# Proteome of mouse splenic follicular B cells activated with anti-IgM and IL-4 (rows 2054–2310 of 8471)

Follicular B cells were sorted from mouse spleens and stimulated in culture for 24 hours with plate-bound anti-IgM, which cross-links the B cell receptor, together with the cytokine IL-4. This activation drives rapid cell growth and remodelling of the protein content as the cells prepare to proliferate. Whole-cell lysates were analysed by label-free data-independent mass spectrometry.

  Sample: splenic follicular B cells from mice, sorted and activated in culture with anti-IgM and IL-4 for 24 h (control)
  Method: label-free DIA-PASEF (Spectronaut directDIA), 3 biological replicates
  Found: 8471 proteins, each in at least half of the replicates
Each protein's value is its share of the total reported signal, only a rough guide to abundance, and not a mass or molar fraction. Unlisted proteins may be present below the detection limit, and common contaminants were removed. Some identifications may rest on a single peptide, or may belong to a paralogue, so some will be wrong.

{"Symbol": "Pank4", "Abundance (ppm)": 85}
{"Symbol": "Pdk3", "Abundance (ppm)": 85}
{"Symbol": "Psmb7", "Abundance (ppm)": 85}
{"Symbol": "Mef2c", "Abundance (ppm)": 85}
{"Symbol": "Cpsf7", "Abundance (ppm)": 85}
{"Symbol": "Nit2", "Abundance (ppm)": 85}
{"Symbol": "Vps13c", "Abundance (ppm)": 85}
{"Symbol": "Chchd3", "Abundance (ppm)": 85}
{"Symbol": "Uqcrq", "Abundance (ppm)": 85}
{"Symbol": "Pop1", "Abundance (ppm)": 85}
{"Symbol": "Mtx2", "Abundance (ppm)": 85}
{"Symbol": "Tfg", "Abundance (ppm)": 84}
{"Symbol": "Ly86", "Abundance (ppm)": 84}
{"Symbol": "Ddx20", "Abundance (ppm)": 84}
{"Symbol": "Ilvbl", "Abundance (ppm)": 84}
{"Symbol": "Agfg1", "Abundance (ppm)": 84}
{"Symbol": "Anxa4", "Abundance (ppm)": 84}
{"Symbol": "Glmn", "Abundance (ppm)": 84}
{"Symbol": "H2ac20", "Abundance (ppm)": 84}
{"Symbol": "Rhof", "Abundance (ppm)": 84}
{"Symbol": "Fkbp15", "Abundance (ppm)": 84}
{"Symbol": "Nmi", "Abundance (ppm)": 84}
{"Symbol": "Pcif1", "Abundance (ppm)": 84}
{"Symbol": "Preb", "Abundance (ppm)": 84}
{"Symbol": "Igf2r", "Abundance (ppm)": 84}
{"Symbol": "Ahcyl2", "Abundance (ppm)": 84}
{"Symbol": "Luc7l3", "Abundance (ppm)": 84}
{"Symbol": "Lamp2", "Abundance (ppm)": 84}
{"Symbol": "Bud23", "Abundance (ppm)": 84}
{"Symbol": "Rcl1", "Abundance (ppm)": 84}
{"Symbol": "Strip1", "Abundance (ppm)": 84}
{"Symbol": "Tmsb10", "Abundance (ppm)": 84}
{"Symbol": "Lig1", "Abundance (ppm)": 84}
{"Symbol": "Prkaa1", "Abundance (ppm)": 84}
{"Symbol": "Adss1", "Abundance (ppm)": 84}
{"Symbol": "Nup85", "Abundance (ppm)": 84}
{"Symbol": "Snrpc", "Abundance (ppm)": 83}
{"Symbol": "Champ1", "Abundance (ppm)": 83}
{"Symbol": "Ppp4r1", "Abundance (ppm)": 83}
{"Symbol": "Vcpip1", "Abundance (ppm)": 83}
{"Symbol": "Pik3c3", "Abundance (ppm)": 83}
{"Symbol": "Stk17b", "Abundance (ppm)": 83}
{"Symbol": "Asns", "Abundance (ppm)": 83}
{"Symbol": "Ppip5k2", "Abundance (ppm)": 83}
{"Symbol": "Rbpj", "Abundance (ppm)": 83}
{"Symbol": "M6pr", "Abundance (ppm)": 83}
{"Symbol": "Gtf2f1", "Abundance (ppm)": 83}
{"Symbol": "Ppan", "Abundance (ppm)": 83}
{"Symbol": "Fgd2", "Abundance (ppm)": 83}
{"Symbol": "Mrpl19", "Abundance (ppm)": 83}
{"Symbol": "Blk", "Abundance (ppm)": 83}
{"Symbol": "Asl", "Abundance (ppm)": 83}
{"Symbol": "Msra", "Abundance (ppm)": 82}
{"Symbol": "Rfc4", "Abundance (ppm)": 82}
{"Symbol": "Urb2", "Abundance (ppm)": 82}
{"Symbol": "Yme1l1", "Abundance (ppm)": 82}
{"Symbol": "Med23", "Abundance (ppm)": 82}
{"Symbol": "Senp7", "Abundance (ppm)": 82}
{"Symbol": "Smpd4", "Abundance (ppm)": 82}
{"Symbol": "Supv3l1", "Abundance (ppm)": 82}
{"Symbol": "Slc25a1", "Abundance (ppm)": 82}
{"Symbol": "Cep192", "Abundance (ppm)": 82}
{"Symbol": "Dync1i2", "Abundance (ppm)": 82}
{"Symbol": "Snx17", "Abundance (ppm)": 82}
{"Symbol": "Adar", "Abundance (ppm)": 81}
{"Symbol": "Parg", "Abundance (ppm)": 81}
{"Symbol": "Ufd1", "Abundance (ppm)": 81}
{"Symbol": "Nfatc2ip", "Abundance (ppm)": 81}
{"Symbol": "Usp34", "Abundance (ppm)": 81}
{"Symbol": "Vps33a", "Abundance (ppm)": 81}
{"Symbol": "Smc5", "Abundance (ppm)": 81}
{"Symbol": "Nek9", "Abundance (ppm)": 81}
{"Symbol": "Abcd3", "Abundance (ppm)": 81}
{"Symbol": "Mbd2", "Abundance (ppm)": 81}
{"Symbol": "Safb2", "Abundance (ppm)": 81}
{"Symbol": "Vma22", "Abundance (ppm)": 81}
{"Symbol": "Endog", "Abundance (ppm)": 81}
{"Symbol": "Nln", "Abundance (ppm)": 81}
{"Symbol": "Cdc16", "Abundance (ppm)": 81}
{"Symbol": "Pcnt", "Abundance (ppm)": 81}
{"Symbol": "Irgm1", "Abundance (ppm)": 81}
{"Symbol": "Ubp1", "Abundance (ppm)": 81}
{"Symbol": "Ndufs4", "Abundance (ppm)": 81}
{"Symbol": "Cdc123", "Abundance (ppm)": 81}
{"Symbol": "Ccdc47", "Abundance (ppm)": 80}
{"Symbol": "Ubxn1", "Abundance (ppm)": 80}
{"Symbol": "Zc3h4", "Abundance (ppm)": 80}
{"Symbol": "Flad1", "Abundance (ppm)": 80}
{"Symbol": "Nedd8", "Abundance (ppm)": 80}
{"Symbol": "Atg7", "Abundance (ppm)": 80}
{"Symbol": "Pdcl3", "Abundance (ppm)": 80}
{"Symbol": "Nol7", "Abundance (ppm)": 80}
{"Symbol": "Prkca", "Abundance (ppm)": 80}
{"Symbol": "Lipe", "Abundance (ppm)": 80}
{"Symbol": "Fkbp1a", "Abundance (ppm)": 80}
{"Symbol": "Stk26", "Abundance (ppm)": 80}
{"Symbol": "Usp8", "Abundance (ppm)": 80}
{"Symbol": "Srp14", "Abundance (ppm)": 80}
{"Symbol": "Nsdhl", "Abundance (ppm)": 79}
{"Symbol": "Polr1b", "Abundance (ppm)": 79}
{"Symbol": "Rab37", "Abundance (ppm)": 79}
{"Symbol": "Exoc2", "Abundance (ppm)": 79}
{"Symbol": "Cpt2", "Abundance (ppm)": 79}
{"Symbol": "Lsm12", "Abundance (ppm)": 79}
{"Symbol": "Ncstn", "Abundance (ppm)": 79}
{"Symbol": "Ubfd1", "Abundance (ppm)": 79}
{"Symbol": "Comt", "Abundance (ppm)": 79}
{"Symbol": "Arid1b", "Abundance (ppm)": 79}
{"Symbol": "Arl3", "Abundance (ppm)": 79}
{"Symbol": "Ubxn4", "Abundance (ppm)": 79}
{"Symbol": "Noc4l", "Abundance (ppm)": 79}
{"Symbol": "Znf318", "Abundance (ppm)": 79}
{"Symbol": "Stk38", "Abundance (ppm)": 79}
{"Symbol": "Hexb", "Abundance (ppm)": 79}
{"Symbol": "Trim34a", "Abundance (ppm)": 79}
{"Symbol": "Rad23a", "Abundance (ppm)": 79}
{"Symbol": "Gigyf2", "Abundance (ppm)": 79}
{"Symbol": "Hectd3", "Abundance (ppm)": 79}
{"Symbol": "Nubp1", "Abundance (ppm)": 78}
{"Symbol": "Phf5a", "Abundance (ppm)": 78}
{"Symbol": "Ddi2", "Abundance (ppm)": 78}
{"Symbol": "Rbm19", "Abundance (ppm)": 78}
{"Symbol": "Hypk", "Abundance (ppm)": 78}
{"Symbol": "Fam114a2", "Abundance (ppm)": 78}
{"Symbol": "Trappc9", "Abundance (ppm)": 78}
{"Symbol": "Ddx50", "Abundance (ppm)": 78}
{"Symbol": "Isg20l2", "Abundance (ppm)": 78}
{"Symbol": "Akap8", "Abundance (ppm)": 78}
{"Symbol": "Akap13", "Abundance (ppm)": 78}
{"Symbol": "Tp53bp1", "Abundance (ppm)": 78}
{"Symbol": "Polr3a", "Abundance (ppm)": 78}
{"Symbol": "Rab3gap2", "Abundance (ppm)": 78}
{"Symbol": "Rpp30", "Abundance (ppm)": 78}
{"Symbol": "Ncdn", "Abundance (ppm)": 78}
{"Symbol": "Setd3", "Abundance (ppm)": 78}
{"Symbol": "Xrn1", "Abundance (ppm)": 78}
{"Symbol": "Pdlim2", "Abundance (ppm)": 78}
{"Symbol": "Lrch4", "Abundance (ppm)": 78}
{"Symbol": "Adpgk", "Abundance (ppm)": 78}
{"Symbol": "Nop16", "Abundance (ppm)": 78}
{"Symbol": "Ptpn23", "Abundance (ppm)": 78}
{"Symbol": "Sh3glb1", "Abundance (ppm)": 78}
{"Symbol": "Sec22b", "Abundance (ppm)": 78}
{"Symbol": "Ppp1r21", "Abundance (ppm)": 78}
{"Symbol": "Ascc3", "Abundance (ppm)": 77}
{"Symbol": "Nup58", "Abundance (ppm)": 77}
{"Symbol": "Trim33", "Abundance (ppm)": 77}
{"Symbol": "Unc13d", "Abundance (ppm)": 77}
{"Symbol": "Etnk1", "Abundance (ppm)": 77}
{"Symbol": "Clec2d", "Abundance (ppm)": 77}
{"Symbol": "Pgm3", "Abundance (ppm)": 77}
{"Symbol": "Cstf1", "Abundance (ppm)": 77}
{"Symbol": "Mettl3", "Abundance (ppm)": 77}
{"Symbol": "Prps1l1", "Abundance (ppm)": 77}
{"Symbol": "Rasgrp2", "Abundance (ppm)": 77}
{"Symbol": "Heatr3", "Abundance (ppm)": 77}
{"Symbol": "Wdr91", "Abundance (ppm)": 77}
{"Symbol": "Vps51", "Abundance (ppm)": 77}
{"Symbol": "Lsm6", "Abundance (ppm)": 77}
{"Symbol": "Ykt6", "Abundance (ppm)": 77}
{"Symbol": "Tbl1x", "Abundance (ppm)": 77}
{"Symbol": "Sh3gl1", "Abundance (ppm)": 77}
{"Symbol": "Rfc3", "Abundance (ppm)": 76}
{"Symbol": "Hm13", "Abundance (ppm)": 76}
{"Symbol": "Usp10", "Abundance (ppm)": 76}
{"Symbol": "Cd2bp2", "Abundance (ppm)": 76}
{"Symbol": "Clptm1", "Abundance (ppm)": 76}
{"Symbol": "Cdc23", "Abundance (ppm)": 76}
{"Symbol": "Trappc3", "Abundance (ppm)": 76}
{"Symbol": "Clasp2", "Abundance (ppm)": 76}
{"Symbol": "Tex10", "Abundance (ppm)": 76}
{"Symbol": "Trpv2", "Abundance (ppm)": 76}
{"Symbol": "Cdk9", "Abundance (ppm)": 76}
{"Symbol": "Vapb", "Abundance (ppm)": 76}
{"Symbol": "Rars2", "Abundance (ppm)": 76}
{"Symbol": "Tasor", "Abundance (ppm)": 76}
{"Symbol": "Cyth2", "Abundance (ppm)": 76}
{"Symbol": "Lig3", "Abundance (ppm)": 75}
{"Symbol": "Prorsd1", "Abundance (ppm)": 75}
{"Symbol": "Srsf2", "Abundance (ppm)": 75}
{"Symbol": "Mavs", "Abundance (ppm)": 75}
{"Symbol": "Nop14", "Abundance (ppm)": 75}
{"Symbol": "Irf3", "Abundance (ppm)": 75}
{"Symbol": "Ndufa12", "Abundance (ppm)": 75}
{"Symbol": "Ints6", "Abundance (ppm)": 75}
{"Symbol": "Ppp2r5c", "Abundance (ppm)": 75}
{"Symbol": "Ripk3", "Abundance (ppm)": 75}
{"Symbol": "Snx4", "Abundance (ppm)": 75}
{"Symbol": "Rpl29", "Abundance (ppm)": 75}
{"Symbol": "Csnk2a2", "Abundance (ppm)": 75}
{"Symbol": "Sec63", "Abundance (ppm)": 75}
{"Symbol": "Lyar", "Abundance (ppm)": 75}
{"Symbol": "Aspscr1", "Abundance (ppm)": 75}
{"Symbol": "Dcaf7", "Abundance (ppm)": 75}
{"Symbol": "Tnfaip8", "Abundance (ppm)": 75}
{"Symbol": "Nfu1", "Abundance (ppm)": 75}
{"Symbol": "Ly6e", "Abundance (ppm)": 74}
{"Symbol": "Lancl1", "Abundance (ppm)": 74}
{"Symbol": "Ndrg3", "Abundance (ppm)": 74}
{"Symbol": "Fyn", "Abundance (ppm)": 74}
{"Symbol": "Idh1", "Abundance (ppm)": 74}
{"Symbol": "Them6", "Abundance (ppm)": 74}
{"Symbol": "Mtx1", "Abundance (ppm)": 74}
{"Symbol": "Coa3", "Abundance (ppm)": 74}
{"Symbol": "Vps18", "Abundance (ppm)": 74}
{"Symbol": "Znfx1", "Abundance (ppm)": 74}
{"Symbol": "Eno3", "Abundance (ppm)": 74}
{"Symbol": "Atp5mk", "Abundance (ppm)": 74}
{"Symbol": "Limd1", "Abundance (ppm)": 74}
{"Symbol": "Exosc9", "Abundance (ppm)": 74}
{"Symbol": "Pym1", "Abundance (ppm)": 74}
{"Symbol": "Cdv3", "Abundance (ppm)": 74}
{"Symbol": "Pdxdc1", "Abundance (ppm)": 74}
{"Symbol": "Dcaf1", "Abundance (ppm)": 74}
{"Symbol": "Ciao1", "Abundance (ppm)": 74}
{"Symbol": "Lamtor2", "Abundance (ppm)": 73}
{"Symbol": "Fnta", "Abundance (ppm)": 73}
{"Symbol": "Arf6", "Abundance (ppm)": 73}
{"Symbol": "Rbm12", "Abundance (ppm)": 73}
{"Symbol": "Pum1", "Abundance (ppm)": 73}
{"Symbol": "Padi2", "Abundance (ppm)": 73}
{"Symbol": "Cdk12", "Abundance (ppm)": 73}
{"Symbol": "Scamp3", "Abundance (ppm)": 73}
{"Symbol": "Czib", "Abundance (ppm)": 73}
{"Symbol": "Scrib", "Abundance (ppm)": 73}
{"Symbol": "Pno1", "Abundance (ppm)": 73}
{"Symbol": "Grap2", "Abundance (ppm)": 73}
{"Symbol": "Rbm5", "Abundance (ppm)": 73}
{"Symbol": "Tiprl", "Abundance (ppm)": 73}
{"Symbol": "Msi2", "Abundance (ppm)": 72}
{"Symbol": "Armc8", "Abundance (ppm)": 72}
{"Symbol": "Rbm26", "Abundance (ppm)": 72}
{"Symbol": "Uba3", "Abundance (ppm)": 72}
{"Symbol": "Rbm27", "Abundance (ppm)": 72}
{"Symbol": "Aatf", "Abundance (ppm)": 72}
{"Symbol": "Lgals9", "Abundance (ppm)": 72}
{"Symbol": "Mia2", "Abundance (ppm)": 72}
{"Symbol": "Nifk", "Abundance (ppm)": 72}
{"Symbol": "Galk1", "Abundance (ppm)": 72}
{"Symbol": "Psme4", "Abundance (ppm)": 72}
{"Symbol": "Osbpl11", "Abundance (ppm)": 72}
{"Symbol": "Rad50", "Abundance (ppm)": 72}
{"Symbol": "Bag5", "Abundance (ppm)": 72}
{"Symbol": "Wdr70", "Abundance (ppm)": 72}
{"Symbol": "Anapc4", "Abundance (ppm)": 72}
{"Symbol": "Ankle2", "Abundance (ppm)": 72}
{"Symbol": "Vta1", "Abundance (ppm)": 72}
{"Symbol": "Fam107b", "Abundance (ppm)": 72}
{"Symbol": "Polr2i", "Abundance (ppm)": 72}
{"Symbol": "Dnajb1", "Abundance (ppm)": 72}
{"Symbol": "Nck1", "Abundance (ppm)": 72}
{"Symbol": "Wdr46", "Abundance (ppm)": 72}
{"Symbol": "Wapl", "Abundance (ppm)": 72}
{"Symbol": "Mpp1", "Abundance (ppm)": 71}
{"Symbol": "Trappc4", "Abundance (ppm)": 71}
{"Symbol": "G3bp2", "Abundance (ppm)": 71}
{"Symbol": "Trappc11", "Abundance (ppm)": 71}